**Signal transducing adapter molecule 1 (STAM), Homo sapiens (entries 1 to 274 of 822)**

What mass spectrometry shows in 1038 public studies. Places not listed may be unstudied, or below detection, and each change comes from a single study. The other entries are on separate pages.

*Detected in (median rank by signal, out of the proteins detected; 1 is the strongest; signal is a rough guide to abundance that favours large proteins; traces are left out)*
- bone marrow reticulocytes [rank 140 of 1700 (1 study)]
- HFF-1 cells (Homo sapiens with Monkeypox virus) [rank 230 of 3000 (1 study)]
- reticulocytes [rank 170 of 1200 (1 study)]
- peripheral blood leukemia cells [rank 430 of 5600 (3 studies, 330 to 1100)]
- LM2 cells [rank 680 of 7400 (1 study)]
- red blood cells [rank 250 of 760 (3 studies, 210 to 460)]
- retinal pigment epithelium [rank 800 of 7100 (1 study)]
- iPSC-derived retinal pigment epithelium [rank 830 of 7600 (1 study)]
- cultured breast cell line [rank 800 of 6900 (1 study)]
- OMM2.5 cells [rank 580 of 3400 (1 study)]
- MDA-MB-231-LM2 cells [rank 750 of 5600 (1 study)]
- A549-ACE2 cells (Homo sapiens with Severe acute respiratory syndrome-related coronavirus) [rank 760 of 5700 (1 study)]
- iPSC-derived neuronal cells [rank 890 of 7600 (1 study)]
- hTERT RPE-1 cells [rank 860 of 7100 (3 studies, 730 to 1600)]
- OMM2.3 cells [rank 590 of 3300 (1 study)]
- NT2-D1 cells [rank 720 of 4800 (1 study)]
- dermal lymphatic endothelial cells [rank 720 of 4600 (1 study)]
- stem cell-derived cardiomyocyte aggregates [rank 670 of 4000 (1 study)]
- MEL202 R625G-DEG cells [rank 960 of 7900 (1 study)]
- HGEK-16 gingival keratinocytes (Homo sapiens with Aggregatibacter aphrophilus) [rank 690 of 3300 (1 study)]
- iPSC-derived midbrain progenitor cells [rank 980 of 6700 (1 study)]
- HGEK-16 gingival keratinocytes (Homo sapiens with Aggregatibacter actinomycetemcomitans) [rank 740 of 3300 (1 study)]
- HGEK-16 gingival keratinocytes [rank 740 of 3100 (1 study)]
- iPSC-derived dopaminergic neurons [rank 1200 of 8800 (1 study)]
- colon cancer cells [rank 1100 of 6100 (1 study)]
- HGEK-16 gingival keratinocytes (Homo sapiens with Aggregatibacter aphrophilus with Aggregatibacter actinomycetemcomitans) [rank 780 of 3300 (1 study)]
- MNT-1 cells [rank 1000 of 5800 (2 studies, 900 to 1200)]
- HFFF-TERT fibroblasts (Homo sapiens with human cytomegalovirus) [rank 1000 of 5800 (1 study)]
- COR-L24 cells [rank 1300 of 8500 (1 study)]
- T-ALL cells [rank 1200 of 7500 (1 study)]
- dorsolateral prefrontal cortex [rank 750 of 2800 (1 study)]
- TIG-3 cells [rank 1200 of 6700 (1 study)]
- BT40 cells [rank 960 of 4600 (1 study)]
- mammary epithelial and breast cancer cell lines [rank 930 of 4300 (1 study)]
- AC16 cells (Homo sapiens with Severe acute respiratory syndrome coronavirus 2) [rank 960 of 4400 (1 study)]
- HEL92.1.7 cells [rank 1100 of 5800 (1 study)]
- HepAD38 cells [rank 980 of 4400 (1 study)]
- motor cortex [rank 840 of 3000 (1 study)]
- AsPC-1 cells [rank 960 of 4000 (3 studies, 940 to 1500)]
- iPSC-derived neural cells [rank 1400 of 8300 (1 study)]
- HCA2 fibroblasts [rank 690 of 2000 (1 study)]
- frontal cortex [rank 920 of 3500 (6 studies, 730 to 2300)]
- SKOV3-IP1 cells [rank 1200 of 6300 (1 study)]
- LS1034 cells [rank 1400 of 7900 (1 study)]
- iPSC-derived astrocytes (Homo sapiens with JC polyomavirus) [rank 1400 of 7600 (1 study)]
- MKL-1 cells (Homo sapiens with Merkel cell polyomavirus) [rank 1000 of 3900 (1 study)]
- premotor cortex [rank 980 of 3700 (1 study)]
- EBC-1 cells [rank 1100 of 5000 (2 studies, 1100 to 1200)]
- HFFF-TERT fibroblasts [rank 1300 of 6900 (2 studies, 960 to 1700)]
- synovial fibroblasts [rank 1000 of 4100 (2 studies, 710 to 1400)]
- PeTa cells [rank 990 of 3700 (1 study)]
- luminal progenitor cells [rank 1300 of 5800 (1 study)]
- renal proximal tubular epithelial cells (Homo sapiens with BK polyomavirus) [rank 1400 of 7500 (1 study)]
- HFFF-TERT fibroblasts (Homo sapiens with Vaccinia virus) [rank 1400 of 6900 (2 studies, 970 to 1800)]
- cultured adipocytes [rank 1300 of 6000 (1 study)]
- U-87 MG cells [rank 1400 of 7400 (3 studies, 1300 to 1700)]
- BeWo b30 cells [rank 1100 of 4000 (1 study)]
- Mast97 cells [rank 1600 of 8700 (1 study)]
- WaGa cells (Homo sapiens with Merkel cell polyomavirus) [rank 1100 of 4200 (1 study)]
- blood platelets [rank 1000 of 3700 (2 studies, 690 to 1400)]
- H1975 cells [rank 950 of 3000 (1 study)]
- BJ-5ta cells [rank 1400 of 6400 (1 study)]
- A549 cells (Homo sapiens with Simian adenovirus Y25 with Severe acute respiratory syndrome coronavirus 2) [rank 1400 of 6400 (1 study)]
- coronary artery smooth muscle cells [rank 1100 of 3600 (2 studies, 990 to 1100)]
- Ewing sarcoma cells [rank 1500 of 7300 (1 study)]
- sensorimotor cortex [rank 1000 of 3200 (1 study)]
- AC16 cells [rank 1400 of 6500 (2 studies, 1400 to 1500)]
- BT-20 cells [rank 1400 of 6000 (2 studies, 1100 to 1700)]
- blood serum [rank 660 of 1300 (1 study)]
- MAST109 cells [rank 1700 of 8700 (1 study)]
- colorectal cancer organoids [rank 1400 of 6200 (3 studies, 240 to 2700)]
- NCI-H929 cells [rank 1700 of 8500 (1 study)]
- NCI-H660 cells [rank 1800 of 9500 (1 study)]
- urothelial cells [rank 1600 of 7500 (1 study)]
- HEK293T cells (Homo sapiens with Severe acute respiratory syndrome coronavirus 2) [rank 1300 of 5200 (1 study)]
- middle temporal gyrus [rank 1100 of 3200 (1 study)]
- urothelial cells (Homo sapiens with BK polyomavirus) [rank 1600 of 7500 (1 study)]
- A549 cells (Homo sapiens with Severe acute respiratory syndrome coronavirus 2) [rank 1300 of 4500 (3 studies, 1200 to 1400)]
- SK-BR-3 cells [rank 1400 of 5600 (3 studies, 1100 to 2100)]
- bronchial epithelial cells [rank 1400 of 5500 (1 study)]
- SK-N-SH cells (Homo sapiens with Severe acute respiratory syndrome coronavirus 2) [rank 1300 of 4600 (1 study)]
- HK-2 cells [rank 1300 of 4600 (2 studies, 1100 to 1500)]
- renal proximal tubular epithelial cells [rank 1700 of 7500 (1 study)]
- fibroblasts (Homo sapiens with Murine respirovirus) [rank 1600 of 7300 (1 study)]
- 1321N1 cells [rank 2000 of 11000 (1 study)]
- CD3+ T cells [rank 1100 of 3100 (1 study)]
- low-grade serous ovarian carcinoma cell lines [rank 1400 of 5500 (1 study)]
- ARPE-19 cells [rank 1600 of 6600 (2 studies, 960 to 2200)]
- iPSC-derived midbrain dopaminergic neurons [rank 1600 of 6800 (2 studies, 1200 to 2000)]
- HFFF-TERT fibroblasts (Homo sapiens with Human betaherpesvirus 5) [rank 1600 of 7000 (2 studies, 1200 to 2100)]
- bronchial epithelial cells (Homo sapiens with Severe acute respiratory syndrome coronavirus 2) [rank 1400 of 5400 (1 study)]
- A549-ACE2 cells (Homo sapiens with Severe acute respiratory syndrome coronavirus 2) [rank 1500 of 5700 (3 studies, 740 to 2600)]
- pluripotent stem cell-derived neurons [rank 1200 of 4100 (1 study)]
- bronchial epithelial cells (Homo sapiens with Severe acute respiratory syndrome-related coronavirus) [rank 1400 of 5400 (1 study)]
- iPSC-derived myoblasts [rank 1500 of 5700 (1 study)]
- prefrontal cortex [rank 1400 of 5100 (2 studies, 1100 to 1700)]
- podocytes [rank 970 of 2400 (1 study)]
- regulatory T cells [rank 1100 of 3100 (1 study)]
- A549-ACE2 cells [rank 1500 of 5700 (3 studies, 750 to 3000)]
- induced neurons [rank 1500 of 5900 (5 studies, 930 to 2700)]
- A431/CCKBR cells [rank 1200 of 3500 (1 study)]
- UT-7 cells [rank 1500 of 5900 (1 study)]
- hippocampus [rank 1300 of 4100 (4 studies, 840 to 3600)]
- stem cell-derived cerebral organoids [rank 1500 of 5600 (1 study)]
- ME-1 cells [rank 1500 of 5800 (1 study)]
- articular chondrocytes [rank 1700 of 7200 (1 study)]
- fibroblasts (Homo sapiens with human cytomegalovirus) [rank 1600 of 6600 (1 study)]
- THP-1 macrophages (Homo sapiens with Vaccinia virus) [rank 1700 of 7200 (1 study)]
- HL-60 cells [rank 1500 of 5500 (2 studies, 1400 to 1600)]
- OVCAR-8 cells [rank 1600 of 6300 (2 studies)]
- SK-OV-3 cells [rank 1200 of 3400 (4 studies, 590 to 2100)]
- TT cells [rank 1800 of 8100 (1 study)]
- MRC-5 cells [rank 1400 of 4700 (2 studies, 1100 to 1700)]
- dermal fibroblasts [rank 1500 of 5700 (9 studies, middle half 1400 to 2000)]
- HMEC-1 cells [rank 1200 of 3300 (1 study)]
- OKF6/TERT1 cells [rank 1300 of 4100 (1 study)]
- Jurkat cells [rank 1600 of 6200 (17 studies, middle half 1400 to 2000)]
- SET-2 cells [rank 1600 of 5900 (1 study)]
- A-498 cells [rank 1500 of 5300 (2 studies, 1500 to 1600)]
- WI-38 cells [rank 1000 of 2500 (1 study)]
- MRC-5 cells (Homo sapiens with Simian adenovirus Y25 with Severe acute respiratory syndrome coronavirus 2) [rank 1600 of 5900 (1 study)]
- pancreatic ductal adenocarcinoma cells [rank 790 of 1400 (1 study)]
- GAMG cells [rank 1700 of 7000 (2 studies, 1600 to 1900)]
- hippocampal graft (Homo sapiens with Mus musculus) [rank 1800 of 7600 (1 study)]
- HEK293 Flp-In cells [rank 1900 of 8400 (1 study)]
- OPM-2 cells [rank 1900 of 8100 (1 study)]
- BxPC-3 cells [rank 1000 of 2400 (1 study)]
- white matter [rank 1500 of 5200 (2 studies)]
- RKO cells [rank 1600 of 5900 (7 studies, 1100 to 3100)]
- VL-17A cells [rank 1600 of 6100 (1 study)]
- SK-MEL-239 cells [rank 1400 of 4700 (1 study)]
- bone marrow stromal stem cells [rank 1300 of 3700 (1 study)]
- SUIT-2 cells [rank 1100 of 2500 (1 study)]
- HCCLM3 cells [rank 1600 of 5800 (1 study)]
- meibomian gland carcinoma cells [rank 1300 of 3800 (1 study)]
- KGN cells [rank 1400 of 4100 (3 studies, 1100 to 1700)]
- cholangiocytes [rank 1900 of 7500 (1 study)]
- KCNR cells [rank 2000 of 8700 (1 study)]
- HCC1937 cells [rank 1400 of 4100 (1 study)]
- osteoblasts [rank 1800 of 7100 (1 study)]
- hepatocyte spheroids [rank 1200 of 3100 (1 study)]
- gingival fibroblasts (Homo sapiens with Human alphaherpesvirus 1) [rank 1600 of 5200 (1 study)]
- SK-MEL-28 cells [rank 2300 of 11000 (1 study)]
- cerebral cortex [rank 1600 of 5500 (4 studies, 780 to 2600)]
- HFF-1 cells (Homo sapiens with Human betaherpesvirus 5) [rank 1600 of 5100 (1 study)]
- OCI-Ly1 cells [rank 2000 of 7900 (1 study)]
- BT-549 cells [rank 1700 of 5900 (4 studies, 1300 to 2800)]
- SUM159PT cells [rank 1700 of 5600 (5 studies, 1000 to 2000)]
- AMO-1 cells [rank 1600 of 5300 (1 study)]
- brain organoids (Homo sapiens with Oropouche virus) [rank 1600 of 5200 (1 study)]
- cerebral organoids [rank 1700 of 6100 (7 studies, 940 to 3100)]
- memory T cells [rank 1700 of 5500 (1 study)]
- 143B cells [rank 1500 of 4500 (1 study)]
- dental pulp stem cells [rank 1500 of 4400 (1 study)]
- SNU-C5 cells (Homo sapiens with Escherichia coli) [rank 2200 of 9100 (1 study)]
- myoblasts [rank 1300 of 3400 (1 study)]
- olfactory neuroepithelial cells [rank 1200 of 2900 (1 study)]
- UPMM3 cells [rank 1300 of 3200 (1 study)]
- SaOS-2 cells [rank 1700 of 5400 (2 studies, 1600 to 1800)]
- HPAC cells [rank 1500 of 4300 (2 studies, 1100 to 1900)]
- GSC456 glioblastoma stem cells [rank 1900 of 7000 (1 study)]
- HEK293T cells [rank 1700 of 5600 (38 studies, middle half 1500 to 2500)]
- T47D cells [rank 1600 of 4800 (7 studies, 660 to 2800)]
- fibroblasts (Homo sapiens with Human betaherpesvirus 5) [rank 1900 of 6900 (1 study)]
- iPSC-derived cardiomyocytes [rank 1800 of 6000 (7 studies, 1000 to 2400)]
- BJ fibroblasts [rank 1200 of 2500 (1 study)]
- alveolar type 2 epithelial cells [rank 1200 of 2600 (1 study)]
- skin fibroblasts [rank 1500 of 4100 (9 studies, middle half 1400 to 1700)]
- cartilage chondrocytes [rank 1300 of 3100 (1 study)]
- bone marrow mesenchymal stromal cells [rank 1600 of 4800 (2 studies, 1400 to 1900)]
- NCI-H23 cells [rank 1800 of 6100 (2 studies, 1600 to 2100)]
- bone marrow mesenchymal progenitor cells [rank 1400 of 3500 (1 study)]
- Ramos cells [rank 1900 of 6600 (3 studies, 1000 to 2600)]
- HEL cells [rank 1800 of 5500 (1 study)]
- SW1990 cells [rank 2000 of 7000 (1 study)]
- SNU-C5 cells [rank 2100 of 8000 (1 study)]
- blood [rank 1400 of 3400 (1 study)]
- cancer cell lines [rank 2000 of 6900 (2 studies, 850 to 3100)]
- MOLT-4 cells [rank 1800 of 5600 (2 studies, 1500 to 2100)]
- intestinal epithelial cell monolayers [rank 1800 of 5500 (1 study)]
- HFF-1 cells [rank 1800 of 5400 (3 studies, 240 to 2500)]
- patient-derived glioblastoma cells [rank 1500 of 4100 (1 study)]
- myoblasts (Homo sapiens with Zika virus) [rank 1400 of 3300 (1 study)]
- neural stem cells [rank 2200 of 8400 (2 studies, 2100 to 2300)]
- T24 cells [rank 2100 of 7700 (2 studies, 1500 to 2800)]
- MCF10A cells [rank 1900 of 6300 (7 studies, 360 to 4100)]
- temporal cortex [rank 1700 of 4800 (2 studies, 1300 to 2100)]
- SU-DIPGXIII cells [rank 1200 of 2600 (1 study)]
- mitral valve [rank 1300 of 3000 (1 study)]
- brain [rank 1700 of 4900 (4 studies, 1500 to 2700)]
- endometrial stromal cells [rank 880 of 1300 (1 study)]
- RPE1 cells [rank 1700 of 4600 (3 studies, 1200 to 2100)]
- neuroblastoma cells [rank 1500 of 3800 (1 study)]
- valve interstitial cells [rank 2200 of 7600 (1 study)]
- SK-MEL-2 cells [rank 2000 of 6600 (1 study)]
- UPMM2 cells [rank 1400 of 3000 (1 study)]
- mature monocyte-derived dendritic cells [rank 1500 of 3800 (1 study)]
- keratinocytes [rank 1600 of 4200 (5 studies, 1500 to 2600)]
- skin organoid epidermis [rank 2100 of 7100 (1 study)]
- MEG-01 cells [rank 2100 of 7300 (2 studies, 1600 to 2600)]
- HPNE cells [rank 1700 of 4900 (1 study)]
- high-grade glioma [rank 1700 of 4600 (1 study)]
- bone marrow stromal cells [rank 1300 of 2800 (2 studies, 410 to 2200)]
- SNU-387 cells [rank 2000 of 6300 (2 studies)]
- Kasumi-1 cells [rank 1700 of 4500 (3 studies, 1600 to 2400)]
- HCT-15 cells [rank 1900 of 5900 (2 studies, 730 to 3100)]
- differentiated neural progenitor cells [rank 1900 of 5900 (1 study)]
- K562 cells [rank 2000 of 6000 (22 studies, middle half 1600 to 2500)]
- cortical organoids [rank 1800 of 4900 (4 studies, 1400 to 2800)]
- SD-1 cells [rank 1900 of 5700 (1 study)]
- HCT116 cells [rank 1900 of 5400 (32 studies, middle half 1700 to 2100)]
- KG-1a cells [rank 2000 of 6000 (1 study)]
- pericytes (Homo sapiens with Severe acute respiratory syndrome coronavirus 2) [rank 2000 of 6500 (1 study)]
- SK-N-BE(2) cells (Homo sapiens with Human alphaherpesvirus 3) [rank 1900 of 5600 (1 study)]
- HPAF-II cells [rank 1600 of 3800 (2 studies, 1100 to 2000)]
- HK-2 cells (Homo sapiens with Severe acute respiratory syndrome coronavirus 2) [rank 1700 of 4300 (1 study)]
- SK-N-BE(2)-C cells [rank 1800 of 4700 (1 study)]
- MDA-MB-231 cells [rank 1700 of 4600 (34 studies, middle half 1200 to 2000)]
- 1BR3-hTERT cells [rank 2200 of 7400 (1 study)]
- MOLT-16 cells [rank 1500 of 3400 (1 study)]
- Flp-In 293 cells [rank 2200 of 7700 (1 study)]
- Capan-2 cells [rank 1600 of 3700 (2 studies, 910 to 2200)]
- C-28/I2 cells [rank 1600 of 3800 (1 study)]
- endothelial colony forming cells [rank 2400 of 8300 (1 study)]
- skin-derived mast cells [rank 1700 of 4100 (1 study)]
- mesenchymal stem cells [rank 1800 of 4800 (4 studies, 1300 to 3700)]
- mesangial cells [rank 2200 of 6800 (1 study)]
- EA.hy926 cells [rank 2300 of 7900 (2 studies, 2300 to 2400)]
- SK-N-BE(2) cells [rank 2100 of 6600 (2 studies, 2100 to 2200)]
- synovial membrane [rank 2200 of 7000 (1 study)]
- KG-1 cells [rank 2100 of 6000 (1 study)]
- HFE145 cells [rank 1300 of 2400 (1 study)]
- T cells [rank 1600 of 3700 (3 studies, 1400 to 2900)]
- LPS141 cells [rank 2200 of 6600 (1 study)]
- Patu-T cells [rank 1400 of 2800 (1 study)]
- ovarian clear cell carcinoma cells [rank 2100 of 6100 (1 study)]
- LM3 cells [rank 1900 of 5300 (1 study)]
- SH-SY5Y cells [rank 2300 of 7300 (14 studies, middle half 2000 to 3000)]
- amygdala [rank 1100 of 1700 (1 study)]
- NLF cells [rank 1600 of 3600 (1 study)]
- enteroids [rank 2100 of 6300 (1 study)]
- parietal cortex [rank 1600 of 3700 (1 study)]
- RS4;11 cells [rank 2000 of 5800 (1 study)]
- NB1 cells [rank 2400 of 8300 (2 studies, 2400 to 2500)]
- fibroblasts [rank 2200 of 6800 (5 studies, 1200 to 4100)]
- exocrine pancreas parenchyma [rank 2100 of 5900 (1 study)]
- dentate gyrus [rank 1900 of 4900 (1 study)]
- infrarenal aorta [rank 1300 of 2300 (1 study)]
- meningioma [rank 1300 of 2100 (1 study)]
- conventional CD4+ T cells [rank 1500 of 3000 (1 study)]
- embryonic stem cells [rank 2300 of 7200 (5 studies, 1700 to 2600)]
- pancreatic tumor [rank 2500 of 8200 (2 studies, 2100 to 2800)]
- A549 cells [rank 2200 of 6300 (27 studies, middle half 1400 to 2900)]
- HFFF2 cells [rank 2200 of 6700 (1 study)]
- SW480 cells [rank 2400 of 7900 (5 studies, 2000 to 3800)]
- iPSC-derived macrophages [rank 2000 of 5300 (3 studies, 1500 to 2800)]
- olfactory bulb [rank 1400 of 2700 (1 study)]
- cerebellum [rank 1600 of 3500 (4 studies, 1200 to 2500)]
- MCF-7 cells [rank 2100 of 5900 (23 studies, middle half 1600 to 2400)]
- medulloblastoma [rank 2400 of 7700 (2 studies, 1200 to 3600)]
- liver endothelial cells [rank 2500 of 8400 (1 study)]
- lentoid bodies [rank 2600 of 8700 (1 study)]
- skeletal muscle fibers [rank 1500 of 2800 (2 studies, 1300 to 1700)]
- induced pluripotent stem cells [rank 2400 of 7500 (16 studies, middle half 2100 to 3200)]
- SGBS preadipocytes [rank 1400 of 2600 (1 study)]
- mature monocyte-derived dendritic cells (Homo sapiens with human herpesvirus 2) [rank 1700 of 3800 (1 study)]
- PL45 cells [rank 1400 of 2500 (1 study)]
- U2OS cells [rank 2000 of 5200 (18 studies, middle half 1700 to 2400)]
- T-REx-293 cells [rank 2300 of 7100 (2 studies, 2200 to 2500)]
- glioblastoma cells [rank 2300 of 6800 (4 studies, 1400 to 3300)]
- RCC4 cells [rank 2200 of 6300 (1 study)]
- A1847 cells [rank 1900 of 4400 (1 study)]
- 786-O cells [rank 1300 of 2200 (1 study)]
- JJN-3 cells [rank 2600 of 8400 (1 study)]